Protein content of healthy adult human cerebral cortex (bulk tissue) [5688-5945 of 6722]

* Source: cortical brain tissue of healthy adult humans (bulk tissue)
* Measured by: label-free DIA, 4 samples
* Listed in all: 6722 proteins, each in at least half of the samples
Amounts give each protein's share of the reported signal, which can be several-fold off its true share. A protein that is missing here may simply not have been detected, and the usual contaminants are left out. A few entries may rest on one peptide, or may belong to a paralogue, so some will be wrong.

| Rank | Gene name | Protein | Share (ppm) | Detected in |
| --- | --- | --- | --- | --- |
| 5688 | UQCC1 | Ubiquinol-cytochrome c reductase complex assembly factor 1 | 2 | 4/4 |
| 5689 | GSTA4 | Glutathione S-transferase A4 | 2 | 2/4 |
| 5690 | WDTC1 | WD and tetratricopeptide repeats protein 1 | 2 | 4/4 |
| 5691 | MAPKAPK2 | MAP kinase-activated protein kinase 2 | 2 | 3/4 |
| 5692 | GAB2 | GRB2-associated-binding protein 2 | 2 | 4/4 |
| 5693 | NBN | Nibrin | 2 | 3/4 |
| 5694 | TOR1B | Torsin-1B | 2 | 4/4 |
| 5695 | JAK1 | Tyrosine-protein kinase JAK1 | 2 | 3/4 |
| 5696 | RFC4 | Replication factor C subunit 4 | 2 | 4/4 |
| 5697 | C7 | Complement component C7 | 2 | 4/4 |
| 5698 | S100A16 | Protein S100-A16 | 2 | 4/4 |
| 5699 | TBR1 | T-box brain protein 1 | 2 | 4/4 |
| 5700 | FGGY | FGGY carbohydrate kinase domain-containing protein | 2 | 3/4 |
| 5701 | RSF1 | Remodeling and spacing factor 1 | 2 | 4/4 |
| 5702 | HDAC4 | Histone deacetylase 4 | 2 | 4/4 |
| 5703 | RNF11 | RING finger protein 11 | 2 | 3/4 |
| 5704 | SMARCB1 | SWI/SNF-related matrix-associated actin-dependent regulator of chromatin subfamily B member 1 | 2 | 4/4 |
| 5705 | TOM1L1 | TOM1-like protein 1 | 2 | 3/4 |
| 5706 | RECK | Reversion-inducing cysteine-rich protein with Kazal motifs | 2 | 4/4 |
| 5707 | SAA4 | Serum amyloid A-4 protein | 2 | 3/4 |
| 5708 | STX6 | Syntaxin-6 | 2 | 4/4 |
| 5709 | BAG1 | BAG family molecular chaperone regulator 1 | 2 | 4/4 |
| 5710 | RNF170 | E3 ubiquitin-protein ligase RNF170 | 2 | 4/4 |
| 5711 | KANK3 | KN motif and ankyrin repeat domain-containing protein 3 | 2 | 4/4 |
| 5712 | PRMT7 | Protein arginine N-methyltransferase 7 | 2 | 3/4 |
| 5713 | MRPL44 | Large ribosomal subunit protein mL44 | 2 | 3/4 |
| 5714 | NELFB | Negative elongation factor B | 2 | 3/4 |
| 5715 | FUT9 | 4-galactosyl-N-acetylglucosaminide 3-alpha-L-fucosyltransferase 9 | 2 | 2/4 |
| 5716 | PSD2 | PH and SEC7 domain-containing protein 2 | 2 | 3/4 |
| 5717 | DHX16 | Pre-mRNA-splicing factor ATP-dependent RNA helicase DHX16 | 2 | 3/4 |
| 5718 | NEU2 | Sialidase-2 | 2 | 2/4 |
| 5719 | THBS1 | Thrombospondin-1 | 2 | 3/4 |
| 5720 | TMEM256 | Transmembrane protein 256 | 2 | 3/4 |
| 5721 | VIRMA | Protein virilizer homolog | 2 | 3/4 |
| 5722 | CWC27 | Spliceosome-associated protein CWC27 homolog | 2 | 4/4 |
| 5723 | FBXO6 | F-box only protein 6 | 1.9 | 4/4 |
| 5724 | VEZF1 | Vascular endothelial zinc finger 1 | 1.9 | 4/4 |
| 5725 | GPR150 | Probable G-protein coupled receptor 150 | 1.9 | 3/4 |
| 5726 | TBL2 | Transducin beta-like protein 2 | 1.9 | 3/4 |
| 5727 | TPK1 | Thiamine pyrophosphokinase 1 | 1.9 | 3/4 |
| 5728 | LSM3 | U6 snRNA-associated Sm-like protein LSm3 | 1.9 | 3/4 |
| 5729 | FZD7 | Frizzled-7 | 1.9 | 4/4 |
| 5730 | ADI1 | Acireductone dioxygenase | 1.9 | 3/4 |
| 5731 | STAG1 | Cohesin subunit SA-1 | 1.9 | 4/4 |
| 5732 | TM2D1 | TM2 domain-containing protein 1 | 1.9 | 2/4 |
| 5733 | ABCC1 | Multidrug resistance-associated protein 1 | 1.9 | 4/4 |
| 5734 | PRKG2 | cGMP-dependent protein kinase 2 | 1.9 | 3/4 |
| 5735 | PIK3CD | Phosphatidylinositol 4,5-bisphosphate 3-kinase catalytic subunit delta isoform | 1.9 | 3/4 |
| 5736 | FBXO21 | F-box only protein 21 | 1.9 | 4/4 |
| 5737 | PLEKHO1 | Pleckstrin homology domain-containing family O member 1 | 1.9 | 3/4 |
| 5738 | PTPN12 | Tyrosine-protein phosphatase non-receptor type 12 | 1.9 | 4/4 |
| 5739 | WARS2 | Tryptophan--tRNA ligase, mitochondrial | 1.9 | 2/4 |
| 5740 | PPP1R3F | Protein phosphatase 1 regulatory subunit 3F | 1.9 | 3/4 |
| 5741 | EBNA1BP2 | Probable rRNA-processing protein EBP2 | 1.9 | 2/4 |
| 5742 | IFIT1 | Antiviral innate immune response effector IFIT1 | 1.9 | 3/4 |
| 5743 | LAS1L | Ribosomal biogenesis protein LAS1L | 1.9 | 3/4 |
| 5744 | MTHFD1L | Monofunctional C1-tetrahydrofolate synthase, mitochondrial | 1.9 | 2/4 |
| 5745 | NDUFB1 | NADH dehydrogenase [ubiquinone] 1 beta subcomplex subunit 1 | 1.9 | 4/4 |
| 5746 | ALG1 | Chitobiosyldiphosphodolichol beta-mannosyltransferase | 1.9 | 3/4 |
| 5747 | FCGRT | IgG receptor FcRn large subunit p51 | 1.9 | 4/4 |
| 5748 | TM2D3 | TM2 domain-containing protein 3 | 1.9 | 3/4 |
| 5749 | PRTN3 | Myeloblastin | 1.9 | 3/4 |
| 5750 | GTF2B | Transcription initiation factor IIB | 1.9 | 4/4 |
| 5751 | CFAP20 | Cilia- and flagella-associated protein 20 | 1.9 | 3/4 |
| 5752 | FRZB | Secreted frizzled-related protein 3 | 1.9 | 3/4 |
| 5753 | QTRT2 | Queuine tRNA-ribosyltransferase accessory subunit 2 | 1.9 | 3/4 |
| 5754 | SERPINA4 | Kallistatin | 1.9 | 4/4 |
| 5755 | PUSL1 | tRNA pseudouridine synthase-like 1 | 1.9 | 3/4 |
| 5756 | SEC11A | Signal peptidase complex catalytic subunit SEC11A | 1.9 | 4/4 |
| 5757 | COMMD5 | COMM domain-containing protein 5 | 1.9 | 2/4 |
| 5758 | CTBS | Di-N-acetylchitobiase | 1.9 | 2/4 |
| 5759 | PAPLN | Papilin | 1.9 | 4/4 |
| 5760 | ENTPD5 | Nucleoside diphosphate phosphatase ENTPD5 | 1.9 | 3/4 |
| 5761 | GNG12 | Guanine nucleotide-binding protein G(I)/G(S)/G(O) subunit gamma-12 | 1.9 | 2/4 |
| 5762 | TBC1D23 | TBC1 domain family member 23 | 1.9 | 4/4 |
| 5763 | MPO | Myeloperoxidase | 1.9 | 2/4 |
| 5764 | CCDC134 | Coiled-coil domain-containing protein 134 | 1.9 | 4/4 |
| 5765 | PJA2 | E3 ubiquitin-protein ligase Praja-2 | 1.9 | 4/4 |
| 5766 | IL36G | Interleukin-36 gamma | 1.9 | 2/4 |
| 5767 | IREB2 | Iron-responsive element-binding protein 2 | 1.9 | 4/4 |
| 5768 | UTP14A | U3 small nucleolar RNA-associated protein 14 homolog A | 1.9 | 4/4 |
| 5769 | CAPN7 | Calpain-7 | 1.9 | 4/4 |
| 5770 | PSMG1 | Proteasome assembly chaperone 1 | 1.9 | 4/4 |
| 5771 | POM121C | Nuclear envelope pore membrane protein POM 121C | 1.9 | 4/4 |
| 5772 | FITM2 | Acyl-coenzyme A diphosphatase FITM2 | 1.9 | 2/4 |
| 5773 | CRYGD | Gamma-crystallin D | 1.9 | 4/4 |
| 5774 | DMAC2L | ATP synthase subunit s, mitochondrial | 1.9 | 4/4 |
| 5775 | LSG1 | Large subunit GTPase 1 homolog | 1.9 | 3/4 |
| 5776 | MYO9B | Unconventional myosin-IXb | 1.8 | 4/4 |
| 5777 | AIF1L | Allograft inflammatory factor 1-like | 1.8 | 4/4 |
| 5778 | FSTL4 | Follistatin-related protein 4 | 1.8 | 4/4 |
| 5779 | OTULINL | Inactive ubiquitin thioesterase OTULINL | 1.8 | 3/4 |
| 5780 | UBR2 | E3 ubiquitin-protein ligase UBR2 | 1.8 | 3/4 |
| 5781 | TCEA2 | Transcription elongation factor A protein 2 | 1.8 | 4/4 |
| 5782 | ZFYVE19 | Abscission/NoCut checkpoint regulator | 1.8 | 4/4 |
| 5783 | TRMT112 | Multifunctional methyltransferase subunit TRM112-like protein | 1.8 | 4/4 |
| 5784 | RNF31 | E3 ubiquitin-protein ligase RNF31 | 1.8 | 2/4 |
| 5785 | FLT1 | Vascular endothelial growth factor receptor 1 | 1.8 | 4/4 |
| 5786 | LST1 | Leukocyte-specific transcript 1 protein | 1.8 | 4/4 |
| 5787 | SDF4 | 45 kDa calcium-binding protein | 1.8 | 4/4 |
| 5788 | EFHD1 | EF-hand domain-containing protein D1 | 1.8 | 2/4 |
| 5789 | FADS2 | Acyl-CoA 6-desaturase | 1.8 | 3/4 |
| 5790 | GNB1L | Guanine nucleotide-binding protein subunit beta-like protein 1 | 1.8 | 4/4 |
| 5791 | BRD8 | Bromodomain-containing protein 8 | 1.8 | 2/4 |
| 5792 | SIPA1L1 | Signal-induced proliferation-associated 1-like protein 1 | 1.8 | 4/4 |
| 5793 | TMEM192 | Transmembrane protein 192 | 1.8 | 3/4 |
| 5794 | PCDHGC5 | Protocadherin gamma-C5 | 1.8 | 4/4 |
| 5795 | EXOSC10 | Exosome complex component 10 | 1.8 | 4/4 |
| 5796 | COL4A1 | Collagen alpha-1(IV) chain | 1.8 | 4/4 |
| 5797 | RTF2 | Replication termination factor 2 | 1.8 | 4/4 |
| 5798 | RNF167 | E3 ubiquitin-protein ligase RNF167 | 1.8 | 3/4 |
| 5799 | DAD1 | Dolichyl-diphosphooligosaccharide--protein glycosyltransferase subunit DAD1 | 1.8 | 2/4 |
| 5800 | NOP2 | 28S rRNA (cytosine(4447)-C(5))-methyltransferase | 1.8 | 4/4 |
| 5801 | RMDN1 | Regulator of microtubule dynamics protein 1 | 1.8 | 3/4 |
| 5802 | PPHLN1 | Periphilin-1 | 1.8 | 3/4 |
| 5803 | SSBP2 | Single-stranded DNA-binding protein 2 | 1.8 | 3/4 |
| 5804 | ANAPC10 | Anaphase-promoting complex subunit 10 | 1.8 | 3/4 |
| 5805 | HAPLN3 | Hyaluronan and proteoglycan link protein 3 | 1.8 | 3/4 |
| 5806 | RELL1 | RELT-like protein 1 | 1.8 | 2/4 |
| 5807 | ACTL6B | Actin-like protein 6B | 1.8 | 2/4 |
| 5808 | INTS13 | Integrator complex subunit 13 | 1.8 | 4/4 |
| 5809 | DOCK6 | Dedicator of cytokinesis protein 6 | 1.8 | 3/4 |
| 5810 | DTNB | Dystrobrevin beta | 1.8 | 3/4 |
| 5811 | NR2F1 | COUP transcription factor 1 | 1.8 | 3/4 |
| 5812 | METTL16 | RNA N(6)-adenosine-methyltransferase METTL16 | 1.8 | 4/4 |
| 5813 | JPH4 | Junctophilin-4 | 1.7 | 4/4 |
| 5814 | CDKL5 | Cyclin-dependent kinase-like 5 | 1.7 | 4/4 |
| 5815 | AXL | Tyrosine-protein kinase receptor UFO | 1.7 | 4/4 |
| 5816 | CHRM3 | Muscarinic acetylcholine receptor M3 | 1.7 | 3/4 |
| 5817 | TES | Testin | 1.7 | 3/4 |
| 5818 | RUFY1 | RUN and FYVE domain-containing protein 1 | 1.7 | 4/4 |
| 5819 | RMDN2 | Regulator of microtubule dynamics protein 2 | 1.7 | 3/4 |
| 5820 | DUSP14 | Dual specificity protein phosphatase 14 | 1.7 | 3/4 |
| 5821 | COPZ1 | Coatomer subunit zeta-1 | 1.7 | 3/4 |
| 5822 | CAD | Multifunctional protein CAD | 1.7 | 4/4 |
| 5823 | SYTL4 | Synaptotagmin-like protein 4 | 1.7 | 3/4 |
| 5824 | PDE4D | 3',5'-cyclic-AMP phosphodiesterase 4D | 1.7 | 3/4 |
| 5825 | DPH2 | 2-(3-amino-3-carboxypropyl)histidine synthase subunit 2 | 1.7 | 4/4 |
| 5826 | HERC1 | Probable E3 ubiquitin-protein ligase HERC1 | 1.7 | 4/4 |
| 5827 | TCP11L1 | T-complex protein 11-like protein 1 | 1.7 | 3/4 |
| 5828 | RCC1L | RCC1-like G exchanging factor-like protein | 1.7 | 2/4 |
| 5829 | GRAMD2B | GRAM domain-containing protein 2B | 1.7 | 2/4 |
| 5830 | CPA4 | Carboxypeptidase A4 | 1.7 | 4/4 |
| 5831 | EVI2B | Protein EVI2B | 1.7 | 2/4 |
| 5832 | ACBD6 | Acyl-CoA-binding domain-containing protein 6 | 1.7 | 4/4 |
| 5833 | STARD13 | StAR-related lipid transfer protein 13 | 1.7 | 4/4 |
| 5834 | NCBP2 | Nuclear cap-binding protein subunit 2 | 1.7 | 3/4 |
| 5835 | EXOSC7 | Exosome complex component RRP42 | 1.7 | 4/4 |
| 5836 | SIRPB1 | Signal-regulatory protein beta-1 | 1.7 | 3/4 |
| 5837 | IRAG2 | Inositol 1,4,5-triphosphate receptor associated 2 | 1.7 | 3/4 |
| 5838 | TULP3 | Tubby-related protein 3 | 1.7 | 4/4 |
| 5839 | TRMT6 | tRNA (adenine(58)-N(1))-methyltransferase non-catalytic subunit TRM6 | 1.7 | 3/4 |
| 5840 | CAPS | Calcyphosin | 1.7 | 2/4 |
| 5841 | NEK7 | Serine/threonine-protein kinase Nek7 | 1.7 | 4/4 |
| 5842 | LRRC14 | Leucine-rich repeat-containing protein 14 | 1.7 | 3/4 |
| 5843 | PLEKHF2 | Pleckstrin homology domain-containing family F member 2 | 1.7 | 4/4 |
| 5844 | STK11IP | Serine/threonine-protein kinase 11-interacting protein | 1.7 | 3/4 |
| 5845 | SERPINA6 | Corticosteroid-binding globulin | 1.7 | 3/4 |
| 5846 | SMAD5 | Mothers against decapentaplegic homolog 5 | 1.7 | 4/4 |
| 5847 | EHMT1 | Histone-lysine N-methyltransferase EHMT1 | 1.7 | 3/4 |
| 5848 | SEZ6 | Seizure protein 6 homolog | 1.7 | 4/4 |
| 5849 | PORCN | Protein-serine O-palmitoleoyltransferase porcupine | 1.7 | 2/4 |
| 5850 | CFAP298 | Cilia- and flagella-associated protein 298 | 1.7 | 3/4 |
| 5851 | CERT1 | Ceramide transfer protein | 1.7 | 4/4 |
| 5852 | RNF213 | E3 ubiquitin-protein ligase RNF213 | 1.7 | 3/4 |
| 5853 | CLSTN2 | Calsyntenin-2 | 1.7 | 3/4 |
| 5854 | WAS | Actin nucleation-promoting factor WAS | 1.7 | 4/4 |
| 5855 | HTR1B | 5-hydroxytryptamine receptor 1B | 1.7 | 3/4 |
| 5856 | TRPM4 | Transient receptor potential cation channel subfamily M member 4 | 1.7 | 3/4 |
| 5857 | RBPJ | Recombining binding protein suppressor of hairless | 1.7 | 4/4 |
| 5858 | BLOC1S4 | Biogenesis of lysosome-related organelles complex 1 subunit 4 | 1.7 | 3/4 |
| 5859 | DNAJC9 | DnaJ homolog subfamily C member 9 | 1.7 | 2/4 |
| 5860 | TFIP11 | Tuftelin-interacting protein 11 | 1.7 | 3/4 |
| 5861 | BIRC2 | Baculoviral IAP repeat-containing protein 2 | 1.7 | 4/4 |
| 5862 | ZNF512 | Zinc finger protein 512 | 1.7 | 3/4 |
| 5863 | DEFA1/DEFA3 | Neutrophil defensin 1 | 1.6 | 2/4 |
| 5864 | HEATR6 | HEAT repeat-containing protein 6 | 1.6 | 4/4 |
| 5865 | RHOC | Rho-related GTP-binding protein RhoC | 1.6 | 3/4 |
| 5866 | TMA16 | Translation machinery-associated protein 16 | 1.6 | 3/4 |
| 5867 | MX1 | Interferon-induced GTP-binding protein Mx1 | 1.6 | 3/4 |
| 5868 | SLC7A4 | Cationic amino acid transporter 4 | 1.6 | 4/4 |
| 5869 | PLPP6 | Polyisoprenoid diphosphate/phosphate phosphohydrolase PLPP6 | 1.6 | 2/4 |
| 5870 | PPP1R10 | Serine/threonine-protein phosphatase 1 regulatory subunit 10 | 1.6 | 4/4 |
| 5871 | S100A4 | Protein S100-A4 | 1.6 | 4/4 |
| 5872 | TRIM26 | Tripartite motif-containing protein 26 | 1.6 | 2/4 |
| 5873 | TRAPPC5 | Trafficking protein particle complex subunit 5 | 1.6 | 2/4 |
| 5874 | CXorf38 | Uncharacterized protein CXorf38 | 1.6 | 4/4 |
| 5875 | CDH18 | Cadherin-18 | 1.6 | 4/4 |
| 5876 | GIT2 | ARF GTPase-activating protein GIT2 | 1.6 | 3/4 |
| 5877 | BID | BH3-interacting domain death agonist | 1.6 | 2/4 |
| 5878 | RAB39B | Ras-related protein Rab-39B | 1.6 | 2/4 |
| 5879 | UNK | RING finger protein unkempt homolog | 1.6 | 4/4 |
| 5880 | NUDT2 | Bis(5'-nucleosyl)-tetraphosphatase [asymmetrical] | 1.6 | 4/4 |
| 5881 | LRP11 | Low-density lipoprotein receptor-related protein 11 | 1.6 | 4/4 |
| 5882 | CARD19 | Caspase recruitment domain-containing protein 19 | 1.6 | 4/4 |
| 5883 | RCBTB1 | RCC1 and BTB domain-containing protein 1 | 1.6 | 4/4 |
| 5884 | TENM2 | Teneurin-2 | 1.6 | 3/4 |
| 5885 | COMMD4 | COMM domain-containing protein 4 | 1.6 | 4/4 |
| 5886 | RIT1 | GTP-binding protein Rit1 | 1.6 | 3/4 |
| 5887 | ZC3H4 | Zinc finger CCCH domain-containing protein 4 | 1.6 | 4/4 |
| 5888 | R3HCC1 | R3H and coiled-coil domain-containing protein 1 | 1.6 | 3/4 |
| 5889 | MFSD10 | Major facilitator superfamily domain-containing protein 10 | 1.6 | 2/4 |
| 5890 | LSM14B | Protein LSM14 homolog B | 1.6 | 4/4 |
| 5891 | PLXNA3 | Plexin-A3 | 1.6 | 4/4 |
| 5892 | POLR2G | DNA-directed RNA polymerase II subunit RPB7 | 1.6 | 4/4 |
| 5893 | WWP2 | NEDD4-like E3 ubiquitin-protein ligase WWP2 | 1.6 | 4/4 |
| 5894 | PRPF38A | Pre-mRNA-splicing factor 38A | 1.6 | 3/4 |
| 5895 | NTHL1 | Endonuclease III-like protein 1 | 1.6 | 4/4 |
| 5896 | ARID1A | AT-rich interactive domain-containing protein 1A | 1.6 | 4/4 |
| 5897 | LMOD1 | Leiomodin-1 | 1.6 | 3/4 |
| 5898 | CES2 | Cocaine esterase | 1.6 | 4/4 |
| 5899 | DCK | Deoxycytidine kinase | 1.6 | 3/4 |
| 5900 | PGLYRP2 | N-acetylmuramoyl-L-alanine amidase | 1.6 | 3/4 |
| 5901 | RAPGEF4 | Rap guanine nucleotide exchange factor 4 | 1.6 | 3/4 |
| 5902 | IFI35 | Interferon-induced 35 kDa protein | 1.6 | 4/4 |
| 5903 | PHF20L1 | PHD finger protein 20-like protein 1 | 1.6 | 3/4 |
| 5904 | BOP1 | Ribosome biogenesis protein BOP1 | 1.6 | 3/4 |
| 5905 | PNMA8A | Paraneoplastic antigen-like protein 8A | 1.6 | 3/4 |
| 5906 | STK4 | Serine/threonine-protein kinase 4 | 1.6 | 3/4 |
| 5907 | RNF148 | RING finger protein 148 | 1.6 | 4/4 |
| 5908 | GALNT1 | Polypeptide N-acetylgalactosaminyltransferase 1 | 1.6 | 3/4 |
| 5909 | DDO | D-aspartate oxidase | 1.6 | 4/4 |
| 5910 | DBR1 | Lariat debranching enzyme | 1.6 | 3/4 |
| 5911 | ANAPC1 | Anaphase-promoting complex subunit 1 | 1.6 | 3/4 |
| 5912 | HOMER3 | Homer protein homolog 3 | 1.6 | 3/4 |
| 5913 | TMEM120A | Transmembrane protein 120A | 1.6 | 2/4 |
| 5914 | CIAO2B | Cytosolic iron-sulfur assembly component 2B | 1.6 | 4/4 |
| 5915 | IGHV3-49 | Immunoglobulin heavy variable 3-49 | 1.6 | 3/4 |
| 5916 | PHACTR1 | Phosphatase and actin regulator 1 | 1.6 | 3/4 |
| 5917 | RPUSD2 | Pseudouridylate synthase RPUSD2 | 1.6 | 4/4 |
| 5918 | HLA-E | HLA class I histocompatibility antigen, alpha chain E | 1.6 | 4/4 |
| 5919 | FAM81A | Protein FAM81A | 1.6 | 2/4 |
| 5920 | SCRG1 | Scrapie-responsive protein 1 | 1.6 | 4/4 |
| 5921 | CDC16 | Cell division cycle protein 16 homolog | 1.6 | 4/4 |
| 5922 | MDGA1 | MAM domain-containing glycosylphosphatidylinositol anchor protein 1 | 1.5 | 2/4 |
| 5923 | ALOX5 | Polyunsaturated fatty acid 5-lipoxygenase | 1.5 | 4/4 |
| 5924 | WDR35 | WD repeat-containing protein 35 | 1.5 | 3/4 |
| 5925 | OSTC | Oligosaccharyltransferase complex subunit OSTC | 1.5 | 4/4 |
| 5926 | FAM219A | Protein FAM219A | 1.5 | 4/4 |
| 5927 | MXRA8 | Matrix remodeling-associated protein 8 | 1.5 | 4/4 |
| 5928 | RC3H1 | Roquin-1 | 1.5 | 3/4 |
| 5929 | Q6ZSR9 | Uncharacterized protein FLJ45252 | 1.5 | 3/4 |
| 5930 | CROT | Peroxisomal carnitine O-octanoyltransferase | 1.5 | 3/4 |
| 5931 | ACVR1 | Activin receptor type-1 | 1.5 | 3/4 |
| 5932 | TIMM17A | Mitochondrial import inner membrane translocase subunit Tim17-A | 1.5 | 3/4 |
| 5933 | UTP15 | U3 small nucleolar RNA-associated protein 15 homolog | 1.5 | 2/4 |
| 5934 | ZNF326 | DBIRD complex subunit ZNF326 | 1.5 | 2/4 |
| 5935 | MAD1L1 | Mitotic spindle assembly checkpoint protein MAD1 | 1.5 | 4/4 |
| 5936 | VTI1B | Vesicle transport through interaction with t-SNAREs homolog 1B | 1.5 | 2/4 |
| 5937 | GGPS1 | Geranylgeranyl pyrophosphate synthase | 1.5 | 3/4 |
| 5938 | CRTAP | Cartilage-associated protein | 1.5 | 3/4 |
| 5939 | OSBPL10 | Oxysterol-binding protein-related protein 10 | 1.5 | 3/4 |
| 5940 | RBM28 | RNA-binding protein 28 | 1.5 | 2/4 |
| 5941 | SLC22A15 | Solute carrier family 22 member 15 | 1.5 | 4/4 |
| 5942 | CKMT2 | Creatine kinase S-type, mitochondrial | 1.5 | 3/4 |
| 5943 | CD302 | CD302 antigen | 1.5 | 4/4 |
| 5944 | TNRC6B | Trinucleotide repeat-containing gene 6B protein | 1.5 | 3/4 |
| 5945 | GRWD1 | Glutamate-rich WD repeat-containing protein 1 | 1.5 | 2/4 |